IRF2BP2, Interferon regulatory factor 2 binding protein 2 in Bos taurus [G3MXD0]

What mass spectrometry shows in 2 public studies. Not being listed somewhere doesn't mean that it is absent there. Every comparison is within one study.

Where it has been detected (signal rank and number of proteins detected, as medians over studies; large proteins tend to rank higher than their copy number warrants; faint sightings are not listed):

  myoblasts | no. 2000 of 4800 (1 study)
  testis | no. 2700 of 4400 (1 study)

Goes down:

  conventional differentiation medium vs undifferentiated myoblasts in myoblast medium [primary bovine myoblast lines derived from skeletal muscle and expanded in culture]: 1.5x (n=2)